== UTP--glucose-1-phosphate uridylyltransferase (BP3403) in Bordetella pertussis ==

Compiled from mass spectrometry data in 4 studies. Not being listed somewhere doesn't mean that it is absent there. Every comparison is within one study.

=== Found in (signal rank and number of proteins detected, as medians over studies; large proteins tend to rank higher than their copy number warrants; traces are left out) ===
- cultured cells  no. 510 of 1500 (4 studies, 400 to 710)

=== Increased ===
- Bordetella pertussis Tohama I cultured in Steiner-Scholte medium | hfq deletion vs wild type, both in iron-depleted medium | 2.1x (n=4)
- Bordetella pertussis Tohama I cultured in Steiner-Scholte medium | iron-depleted vs iron-replete medium, hfq mutant | 4.3x (n=4)

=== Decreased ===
- Bordetella pertussis Tohama I cultured in Steiner-Scholte medium | hfq deletion vs wild type, both in iron-replete medium | 2.2x (n=4)